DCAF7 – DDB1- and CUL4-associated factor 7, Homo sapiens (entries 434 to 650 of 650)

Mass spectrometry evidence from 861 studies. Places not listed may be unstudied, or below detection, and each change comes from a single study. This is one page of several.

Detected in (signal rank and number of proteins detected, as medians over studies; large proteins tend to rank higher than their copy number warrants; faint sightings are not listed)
- N/TERT keratinocytes | #3000 of 4700 (1 study)
- colorectal tumor | #4000 of 8000 (2 studies, 3500 to 4500)
- Huh7 cells (Homo sapiens with MERS coronavirus) | #3700 of 6900 (1 study)
- MCF10A cells | #3800 of 7300 (4 studies, 3500 to 4000)
- urothelial cells | #3900 of 7500 (1 study)
- BT40 cells | #3000 of 4600 (1 study)
- skull | #3200 of 5100 (1 study)
- subcutaneous adipose tissue | #3100 of 4800 (2 studies, 2300 to 3900)
- ES-2 cells | #3100 of 4800 (1 study)
- kidney | #3000 of 4500 (1 study)
- UM-UC-3 cells | #3200 of 5200 (1 study)
- WM239A cells | #3800 of 7200 (1 study)
- N/TERT-1 keratinocytes | #3700 of 6900 (1 study)
- brain microvascular endothelial cells | #3300 of 5300 (3 studies, 2300 to 3400)
- urothelial cells (Homo sapiens with BK polyomavirus) | #3900 of 7500 (1 study)
- pleura | #3400 of 5500 (1 study)
- HPNE cells | #3200 of 4900 (1 study)
- pancreas | #3600 of 6400 (2 studies, 3100 to 4100)
- pericytes | #3600 of 6500 (1 study)
- iPSC-derived macrophages | #3900 of 7200 (2 studies, 2100 to 5700)
- cultured breast cell line | #3800 of 6900 (1 study)
- pancreatic tumor | #4100 of 8200 (2 studies, 3500 to 4800)
- VL-17A cells | #3600 of 6100 (1 study)
- NCI-H1568 cells | #3900 of 7200 (1 study)
- SUM159PT cells | #3500 of 6000 (4 studies, 2600 to 4300)
- Huh7 cells (Homo sapiens with SARS coronavirus) | #3700 of 6500 (1 study)
- astrocytes | #3400 of 5600 (1 study)
- JHOC-5 cells | #3800 of 6900 (2 studies, 3300 to 4400)
- dermal microvascular endothelial cells | #3800 of 6700 (2 studies, 3400 to 4100)
- bone marrow mesenchymal stromal cells | #3500 of 5800 (1 study)
- BLM cells | #4100 of 7700 (1 study)
- head and neck squamous cell carcinoma tumor | #4500 of 9200 (1 study)
- astrocytes (Homo sapiens with Human immunodeficiency virus 1 with Severe acute respiratory syndrome coronavirus 2) | #3500 of 5600 (1 study)
- HFFF-TERT fibroblasts (Homo sapiens with Human betaherpesvirus 5) | #3900 of 7000 (2 studies, 3600 to 4300)
- primary hepatocytes | #3500 of 5400 (2 studies, 3400 to 3500)
- Capan-2 cells | #3300 of 4900 (1 study)
- CD8+ CAR-T cells | #3800 of 6400 (1 study)
- HFF-1 cells | #4000 of 7200 (2 studies, 3700 to 4300)
- A549-ACE2 cells (Homo sapiens with Severe acute respiratory syndrome-related coronavirus) | #3300 of 4800 (1 study)
- SK-MEL-2 cells | #3800 of 6600 (1 study)
- synovial fibroblasts | #3700 of 6000 (1 study)
- astrocytes (Homo sapiens with Severe acute respiratory syndrome coronavirus 2) | #3600 of 5600 (1 study)
- mesangial cells | #3900 of 6800 (1 study)
- mesenchymal stem cells | #4000 of 6900 (2 studies, 3700 to 4200)
- placenta barrier model | #4000 of 7000 (1 study)
- liver | #4000 of 7000 (3 studies, 3700 to 5200)
- vertebra | #3600 of 5700 (1 study)
- A549 cells (Homo sapiens with Simian adenovirus Y25 with Severe acute respiratory syndrome coronavirus 2) | #3900 of 6400 (1 study)
- 1BR3-hTERT cells | #4200 of 7400 (1 study)
- induced hepatocytes | #3800 of 5900 (1 study)
- NCI-H292 cells | #3800 of 6000 (1 study)
- organotypic epidermis | #4100 of 6700 (1 study)
- pericytes (Homo sapiens with Human immunodeficiency virus 1 with Severe acute respiratory syndrome coronavirus 2) | #4000 of 6500 (1 study)
- PEO1 cells | #4000 of 6300 (1 study)
- SK-BR-3 cells | #3700 of 5600 (1 study)
- kidney tubular epithelial cells | #4800 of 9200 (1 study)
- valve interstitial cells | #4400 of 7600 (1 study)
- tumor | #4000 of 6200 (1 study)
- blastocyst | #3800 of 5800 (1 study)
- esophagus | #3900 of 6000 (1 study)
- pericytes (Homo sapiens with Severe acute respiratory syndrome coronavirus 2) | #4100 of 6500 (1 study)
- thoracic aorta | #4200 of 6800 (1 study)
- renal proximal tubular epithelial cells (Homo sapiens with BK polyomavirus) | #4500 of 7500 (1 study)
- renal proximal tubular epithelial cells | #4600 of 7500 (1 study)
- LNCaP AI cells | #4300 of 6700 (1 study)
- RCC4 cells | #4300 of 6300 (1 study)
- liver sinusoidal endothelial cells | #4800 of 6800 (1 study)
- kidney tubulointerstitium | #4800 of 6800 (1 study)

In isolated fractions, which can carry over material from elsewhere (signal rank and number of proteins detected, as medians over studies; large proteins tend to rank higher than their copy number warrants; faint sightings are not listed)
- HEK293F cells, nucleus | #400 of 5100 (1 study)
- HEK293T cells, gel filtration complex fractions | #380 of 1500 (1 study)
- KE-37 cells, centrosomes | #580 of 3000 (1 study)
- fetal cortex cerebroids, soluble ECM fraction | #640 of 2800 (1 study)
- KBM-7 cells, chromatin | #840 of 3200 (1 study)
- foreskin fibroblasts, nucleus | #1000 of 4500 (1 study)
- HEK293F cells, cytosol | #860 of 2900 (1 study)
- neuroblastoma xenograft, plasma membrane | #1000 of 4000 (1 study)
- HEK293 cells, cytosol | #1000 of 3500 (1 study)
- HEK293F cells, cytoplasm | #1400 of 5700 (1 study)
- HEK293 cells, chromatin | #1300 of 4500 (1 study)
- LAPC-4 cells, extracellular vesicles | #1500 of 5600 (1 study)
- foreskin fibroblasts, cytoplasm | #1700 of 5900 (1 study)

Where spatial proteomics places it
- nucleus | U2OS cells, HEK293 cells, CFBE41o- cells
- cytosol, including cytoskeleton | HCC827 cells, NCI-H322 cells, U251 cells
- cytosol | NCI-H2009 cells, SGBS adipocytes

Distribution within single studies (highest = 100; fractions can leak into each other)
- autonomic ganglia cancer cell lines 100, haematopoietic and lymphoid cancer cell lines 78, bone cancer cell lines 54, pancreas cancer cell lines 48, down to pleura cancer cell lines 23
- MCF7 cells 100, LCC2 cells 81, HCC1187 cells 62, HCC1954 cells 61, down to HCC1937 cells 46
- MCF7 cells 100, T47D cells 70, MDA-MB-157 cells 60, HCC1419 cells 57, down to BT-20 cells 42
- HCC1599 cells 100, HCC2157 cells 83, SUM185PE cells 67, MDA-MB-453 cells 58, down to MDA-MB-231 cells 48
- embryoid bodies 100, induced pluripotent stem cells 71, foreskin fibroblasts 52
- embryoid bodies 100, embryonic stem cells 84, foreskin fibroblasts 55
- SET-2 cells 100, UT-7 cells 66, RS4;11 cells 60, MM6 cells 54, down to SKM-1 cells 34
- HEK293T cells 100, RPE1 cells 70, HCT116 cells 67, U2OS cells 38
- MCF7 cells 100, K562 cells 53, Jurkat cells 53, LPS141 cells 34, down to BLM cells 23
- HPAC cells 100, Panc 10.05 cells 33, AsPC-1 cells 18, PANC-1 cells 15, down to SW1990 cells 7
- NIH:OVCAR-3 cells 100, KURAMOCHI cells 78, CaOV3 cells 56, A2780 cells 56, down to SK-OV-3 cells 37
- fractions of MDA-MB-231 cells: small extracellular vesicles 100, motile vesicles 38, blebbisomes 37, large extracellular vesicles 29

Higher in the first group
- NS1 G184R vs NS1 G184 virus (F103/M106 background) — human A549 cells — 1.9× (n=6)
- cortical organoids (IDMA medium) vs undifferentiated iPSCs — 10-week cortical organoids differentiated from human induced pluripotent stem cells vs human induced pluripotent stem cells (UCLiOO017-A-1 line) — 2× (n=3)
- embryoid bodies vs iPSCs — embryoid bodies differentiated from human hi12 iPSCs vs human hi12 induced pluripotent stem cells — 1.4× (n=3)
- heat shock vs control — crude chromatin fraction of human HEK293 cells — 1.7× (n=3)
- Httex1 72Q vs Httex1 16Q — urea-soluble insoluble fraction of human HEK293 cells transfected with huntingtin exon 1 constructs — 5.8× (n=3)
- Httex1 72Q-GFP vs GFP alone — urea-soluble insoluble fraction of human HEK293 cells transfected with huntingtin exon 1 constructs — 2.5× (n=3)
- MG132 vs untreated, in wild type — mitochondria isolated from human HEK293 cells — 1.7× (n=3)
- MLN4924 (2 µM, 24 h) vs DMSO — human HEK293T cells — 1.9× (n=3)
- chronic heat stress 39 °C for 4 days vs 37 °C, wild type — human HEK293T cells — 1.5× (n=3)
- MG132 vs DMSO in complete medium — human HEK293T cells — 1.8× (n=4)
- MLN4924 vs DMSO in complete medium — human HEK293T cells — 1.8× (n=4)
- MG132 vs DMSO in cysteine-free medium — human HEK293T cells — 2.2× (n=4)
- MLN4924 vs DMSO in cysteine-free medium — human HEK293T cells — 2.1× (n=4)
- day 8 vs day 0 of neuronal differentiation — H9 human embryonic stem cells differentiating into induced neurons by NGN2 induction — 1.5× (n=2)
- day 10 vs day 0 of neuronal differentiation — H9 human embryonic stem cells differentiating into induced neurons by NGN2 induction — 1.5× (n=2)
- day 12 vs day 0 of neuronal differentiation — H9 human embryonic stem cells differentiating into induced neurons by NGN2 induction — 1.5× (n=2)
- day 7 of neuronal induction vs undifferentiated iPSCs — human iPSC-derived cells carrying doxycycline-inducible NGN2, cultured feeder-free — 1.9× (n=3)
- day 14 of neuronal induction vs undifferentiated iPSCs — human iPSC-derived cells carrying doxycycline-inducible NGN2, cultured feeder-free — 1.8× (n=3)
- iPSC 201B7 vs parental dermal fibroblasts — human induced pluripotent stem cells 201B7 vs human dermal fibroblasts HDF1388 in culture — 1.8× (n=3)
- day 17 of differentiation vs day 0 — human induced pluripotent stem cells differentiated into keratinocytes in culture — 1.8× (n=5)
- day 3 of neuronal differentiation vs undifferentiated iPSCs — human KOLF2.1J iPSCs differentiated into neurons in culture — 1.7× (n=5)
- day 3 vs day 0 of doxycycline-induced NGN3 differentiation — human NGN3-inducible iPSC-derived neurons (NGN3m line) differentiated in culture — 1.6× (n=3)
- Zika virus Pf13 (48 h) vs mock-infected — human primary myoblasts from quadriceps muscle — quantified only in Pf13 48 h (n=3)
- day 21 neural stem cells vs day 0 iPSCs — 3D neural stem cell spheroids derived from human SBAD2 iPSCs by neural induction vs human SBAD2 induced pluripotent stem cells — 1.5× (n=5)
- PC3 prostate cancer cells vs benign RWPE-1 cells, both in MEM — human PC3 prostate cancer cells vs human RWPE-1 benign prostate epithelial cells — 1.9× (n=3)
- retinoic acid (7 days) vs vehicle — human SH-SY5Y neuroblastoma cells — 2.2× (n=3)
- differentiated vs undifferentiated, wild type — human SH-SY5Y neuroblastoma cells — 1.6× (n=3)
- retinoic acid in 10% FBS for 6 days vs undifferentiated — human SH-SY5Y neuroblastoma cells — 2.1× (n=3)
- retinoic acid then retinoic acid plus TPA in 10% FBS for 6 days vs undifferentiated — human SH-SY5Y neuroblastoma cells — 2.4× (n=3)
- retinoic acid in 3% FBS for 6 days vs undifferentiated — human SH-SY5Y neuroblastoma cells — 3× (n=3)
- retinoic acid then retinoic acid plus TPA in 3% FBS for 6 days vs undifferentiated — human SH-SY5Y neuroblastoma cells — 2.8× (n=3)
- IFN-γ (24 h) vs untreated control at 24 h — human U-2 OS osteosarcoma cells — quantified only in IFN-γ 24 h (n=3)

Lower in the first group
- PR8 virus with NS1 F103/M106 infection vs mock — human A549 cells — 1.6× (n=6)
- A. baumannii outer membrane vesicles (100 μg/ml, 3 h) vs PBS — human A549 lung epithelial cells — 1.5× (n=5)
- 24 h after induction vs uninduced, both DMSO vehicle — chromatin fraction of human BLaER1 cells — 1.8× (n=3)
- prototypic OROV BeAn infection vs mock — brain organoids derived from human induced pluripotent stem cells — 1.6× (n=3)
- novel reassortant OROV infection vs mock — brain organoids derived from human induced pluripotent stem cells — 1.6× (n=3)
- RS-35d (20 µM, 24 h) vs DMSO vehicle — human BxPC-3 pancreatic ductal adenocarcinoma cells — 1.9× (n=3)
- CHIP knockout vs wild type, both with DMSO — human cultured cell line — 1.7× (n=3)
- conversion into adipocyte-like cells vs non-converted fibroblasts — normal human dermal fibroblasts cultured in vitro — 11× (n=6)
- 5 µM FRB44 vs untreated — patient-derived GNS166 glioma stem cells cultured as adherent neural stem cell cultures — 1.6× (n=4)
- BI03058451 (1 µM, 24 h) vs DMSO — human HEK293 cells — 1.9× (n=3)
- cycloheximide (100 µg/ml, 24 h) vs DMSO — human HEK293 cells — 1.9× (n=3)
- CC-885 (1 µM, 24 h) vs DMSO — human HEK293 cells — 1.8× (n=3)
- LYSET knockout vs wild type — lysosomes purified from human HEK293T cells — 3.1× (n=3)
- day 7 vs day 0 of differentiation — human imBMEP-A immortalized bone marrow erythroid progenitor cells — 4× (n=8)
- day 11 of differentiation vs day 0 iPSCs — human Ff-I01 iPSCs differentiated into hepatocyte-like cells in 2D culture — 1.4× (n=3)
- day 13 of differentiation vs day 0 iPSCs — human Ff-I01 iPSCs differentiated into hepatocyte-like cells in 2D culture — 2× (n=3)
- day 17 of differentiation vs day 0 iPSCs — human Ff-I01 iPSCs differentiated into hepatocyte-like cells in 2D culture — 3.4× (n=2)
- day 21 of differentiation vs day 0 iPSCs — human Ff-I01 iPSCs differentiated into hepatocyte-like cells in 2D culture — 2.2× (n=3)
- apical-out suspension culture vs Matrigel culture, both in differentiation medium for 6 days — human jejunal enteroids derived from adult stem cells — 4.5× (n=4)
- tamoxifen-resistant (TAMR) vs parental, both serum-starved and unstimulated — human MCF7 breast cancer cells — 1.7× (n=3)
- palbociclib (7 days) vs DMSO, in serum-containing medium — human MDA-MB-231 breast cancer cells — 1.5× (n=2)
- palbociclib (7 days) vs DMSO, serum-free medium for the last 24 h — human MDA-MB-231 breast cancer cells — 1.3× (n=3)
- E14 (1 µM, 18 h) vs DMSO — human MM.1S multiple myeloma cells — 1.6× (n=4)
- radioresistant OE33R vs parental radiosensitive OE33P — human OE33 oesophageal adenocarcinoma cells — 1.6× (n=4)
- BCL2 inhibitor (72 h) vs DMSO — human high-grade serous ovarian cancer cells — 1.9× (n=3)
- day 59 duct-like organoids vs day 13 pancreatic progenitors — pancreatic cells differentiated in vitro from human embryonic stem cell line HUES8 — 1.3× (n=3)
- cisplatin-induced drug-resistant cells vs parental — single human PC3 prostate cancer cells — 1.8× (n=72)
- palbociclib alone (enlarged) vs palbociclib plus Torin1 for 6 days — human RPE1 cells arrested in G1 with palbociclib — 1.4× (n=3)
- enlarged cells vs contact-inhibited cells, both in palbociclib for 6 days — human RPE1 cells arrested in G1 with palbociclib — 1.4× (n=3)
- 500 nM decitabine vs untreated — human SKOV3-IP1 ovarian cancer cells — 1.5× (n=3)
- PMA-differentiated M0 macrophages vs undifferentiated THP-1 monocytes — PMA-differentiated human THP-1 macrophages vs human THP-1 cells — 1.9× (n=3)
- etoposide-resistant WERI-ETOR vs parental WERI-RB1 — human WERI-RB1 retinoblastoma cells — 1.9× (n=5)
- miR-141 overexpression vs scrambled control — human WPMY-1 prostate stromal cells — quantified only in Scrambled control (n=3)

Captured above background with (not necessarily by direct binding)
- NCAP-GFP-His pull-down vs GFP-His alone, both after 100 µM arsenite for 1 h — anti-His pull-downs from human A549 lung carcinoma cells transfected with GFP-His-tagged constructs — 2.8× (n=3)
- NCAP-GFP-His pull-down vs GFP-His alone, both untreated — anti-His pull-downs from human A549 lung carcinoma cells transfected with GFP-His-tagged constructs — quantified only in NCAP, untreated (n=3)
- anti-SND1 pull-down vs IgG, uninfected cells — co-immunoprecipitations from human A549-ACE2 cells — 2.7× (n=2)
- anti-SND1 pull-down vs IgG, SARS-CoV-2 infected cells — co-immunoprecipitations from human A549-ACE2 cells — 3.1× (n=2)
- 3xFLAG-AMBRA1 pull-down vs 3xFLAG alone — anti-FLAG pull-downs from human BT-12 atypical teratoid rhabdoid tumor cells — 6.4× (n=5)
- 3xFLAG-AMBRA1 pull-down vs 3xFLAG alone, both with pevonedistat — anti-FLAG pull-downs from human BT-12 atypical teratoid rhabdoid tumor cells — 2.6× (n=5)
- 3xFLAG-AMBRA1 pull-down vs 3xFLAG alone — anti-FLAG pull-downs from human BT-16 atypical teratoid rhabdoid tumor cells — 3.2× (n=5)
- 3xFLAG-AMBRA1 pull-down vs 3xFLAG alone, both with pevonedistat — anti-FLAG pull-downs from human BT-16 atypical teratoid rhabdoid tumor cells — 3× (n=5)
- 3xFLAG-AMBRA1 pull-down vs 3xFLAG alone — anti-FLAG pull-downs from human CHLA-266 atypical teratoid rhabdoid tumor cells — 2.1× (n=5)
- 3xFLAG-AMBRA1 pull-down vs 3xFLAG alone, both with pevonedistat — anti-FLAG pull-downs from human CHLA-266 atypical teratoid rhabdoid tumor cells — 2.7× (n=5)
- PLK1-3HA pull-down vs control pull-down — anti-HA pull-downs from human cultured cells arrested in mitosis with nocodazole and treated with BI-2536 — 10× (n=6)
- RING1B pull-down vs IgG control, cycling cells — anti-RING1B pull-downs from human fibroblasts vs anti-IgG pull-downs from human fibroblasts — quantified only in Cycling RING1B (n=3)
- RING1B pull-down vs IgG control, quiescent cells — anti-RING1B pull-downs from human fibroblasts vs anti-IgG pull-downs from human fibroblasts — quantified only in Quiescent RING1B (n=3)
- HDAC1-FLAG pull-down vs control pull-down — anti-FLAG pull-downs from human HAP1 cells — 3.3× (n=3)
- RBM42-APEX2 pull-down vs parental control without APEX2, untreated — streptavidin pull-downs of biotinylated nuclear proteins from human HCT116 cells — quantified only in RBM42-APEX2 untreated (n=3)
- RBM42-APEX2 pull-down vs parental control without APEX2, both etoposide-treated — streptavidin pull-downs of biotinylated nuclear proteins from human HCT116 cells — quantified only in RBM42-APEX2 etoposide (n=3)
- RPN11-tag pull-down vs untagged wild-type control, both crosslinked — streptavidin pull-downs from human HCT116 cells — 2.1× (n=2)
- wild-type iRhom2-3xHA pull-down vs GFP control — anti-HA immunoprecipitates from human HEK293 cells stably expressing GFP or HA-tagged mouse iRhom2 — quantified only in wild-type iRhom2 (n=3)
- P44L HA-N-MYC pull-down vs control pull-down — anti-HA pull-downs from human HEK293 cells — 3.5× (n=2)
- Drp1 nanotrap D63 pull-down vs GFP-Trap control — anti-Drp1 nanotrap and GFP-Trap pull-downs from soluble lysates of human HEK293 cells — 2.9× (n=3)
- eGFP-FAN1 pull-down vs parental cells without GFP-FAN1 — GFP-Trap pull-downs from nuclear-enriched extracts of human HEK293 Flp-In T-REx cells — 4.3× (n=4)
- anti-CCT3 IP vs mock IgG IP, cytoplasmic fraction — pull-downs from the cytoplasmic fraction of DSP-crosslinked human HEK293-F cells — quantified only in cytoplasm CCT3 (n=4)
- FLAG-SCRIB pull-down vs control pull-down — anti-FLAG pull-downs from human HEK293T cells — 8.6× (n=9)
- N-terminal BirA-PAX3-FOXO1 proximity labelling vs BirA alone — streptavidin pull-downs of biotinylated proteins from human HEK293T cells — 21× (n=4)
- C-terminal BirA-PAX3-FOXO1 proximity labelling vs BirA alone — streptavidin pull-downs of biotinylated proteins from human HEK293T cells — 27× (n=4)
- ZBTB7A-GFP pull-down vs GFP alone — anti-GFP chromatin pull-downs from human HEK293T cells with doxycycline-induced GFP-tagged protein — quantified only in ZBTB7A-GFP (n=2)
- ZNF746 miniTurbo pull-down (DMSO) vs NLS-miniTurbo control — streptavidin pull-downs of biotinylated proteins from human HEK293T cells expressing miniTurbo fusions — 2.1× (n=3)
- Flag-p62 pull-down vs empty vector pull-down — anti-Flag pull-downs from human HEK293T cells — 5.6× (n=3)
- AKAP2 pull-down vs empty vector pull-down — Strep-Tactin pull-downs from human HEK293T cells — 16× (n=3)
- BBS4-GFP pull-down vs GFP alone — anti-GFP pull-downs from human HEK293T cells transfected with GFP constructs — quantified only in BBS4 bait (n=4)
- BBS6-GFP pull-down vs GFP alone — anti-GFP pull-downs from human HEK293T cells transfected with GFP constructs — quantified only in BBS6 bait (n=4)
- NUDT5 Y74F-3xFlag pull-down vs untagged control pull-down — anti-FLAG pull-downs from human HEK293T cells — 2.4× (n=3, technical repeats)
- PRICKLE2 miniTurboID vs miniTurboID alone — streptavidin pull-downs of biotinylated proteins from human HEK293 T-REx cells expressing miniTurboID-V5 — 3.8× (n=5)
- PRICKLE3 miniTurboID vs miniTurboID alone — streptavidin pull-downs of biotinylated proteins from human HEK293 T-REx cells expressing miniTurboID-V5 — 3.1× (n=5)
- FLAG-RFX7 pull-down vs empty FLAG vector pull-down — anti-FLAG pull-downs from transiently transfected human HEK293tsa cells — quantified only in FLAG-RFX7 (n=4)
- CDK5RAP2 pull-down vs no-antibody control, DMSO-treated — centrosome-bait immunoprecipitates from iPSC-derived human neural stem cells (day 15) — quantified only in CDK5RAP2 DMSO (n=4)
- ERα pull-down vs IgG, both dTRIM24-treated — RIME pull-downs from human MCF-7 cells — 2.1× (n=4)
- HA-AURORA A pull-down vs empty vector control — anti-HA immunoprecipitates from thymidine-synchronized S-phase human MV4-11 cells — quantified only in AURKA bait (n=2)
- Flag-Tet2CD pull-down vs empty vector pull-down — anti-FLAG pull-downs from human SW480 colon cancer cells — 5.3× (n=3, technical repeats)
- Flag-Tet2CD pull-down vs empty vector pull-down — anti-FLAG pull-downs from human SW620 colon cancer cells — 8.2× (n=3, technical repeats)
- AR pull-down vs normal rabbit serum control pull-down, both with DHT for 2 h — RIME chromatin pull-downs from human VCaP cells — 11× (n=3)

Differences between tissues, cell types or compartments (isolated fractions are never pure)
- cortical plate vs ventricular zone — microdissected layers of human developing neocortex — 2.8× higher (n=4, technical repeats)
- nucleus vs cytoplasm in mock-infected cells — Homo sapiens cultured cells — 2.3× higher (n=4)
- fibroblasts vs iPSCs — Homo sapiens — 1.4× lower (n=3)
- foreskin fibroblasts vs H9 embryonic stem cells — Homo sapiens — 1.5× lower (n=3)
- foreskin fibroblasts vs HS980 embryonic stem cells — Homo sapiens — 1.6× lower (n=3)
- nuclear vs cytoplasmic fraction, mock-infected — Homo sapiens foreskin fibroblasts — 2.2× higher (n=3)
- nuclear fraction vs cytoplasmic fraction — Homo sapiens HEK293F cells — 5.2× higher (n=4)
- HLE cells vs PH5CH hepatocytes — Homo sapiens — 1.7× lower (n=3)
- Huh-7 Lunet hepatoma cells vs HEK293 cells — Homo sapiens — quantified only in HEK293 (n=4)
- HUVECs vs iPSCs — Homo sapiens — 2.3× lower (n=3)
- hiPS cells vs HEK293 cells, both carrying inducible KRAB-dCas9 — Homo sapiens — 2.1× lower (n=3)
- KURAMOCHI vs OVSAHO cells — Homo sapiens — 1.7× higher (n=6)
- MoVes vs small EVs — extracellular vesicles from human MDA-MB-231 breast cancer cells — 2.5× lower (n=3)
- ductal organoids vs exocrine tissue — Homo sapiens — 2.5× higher (n=2)

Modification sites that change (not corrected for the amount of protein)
- S38 phosphorylation (P61962): 30 min anti-IgM stimulation vs unstimulated, both with DMSO solvent — human BL-2 Burkitt lymphoma cells — 1.9× higher (n=2)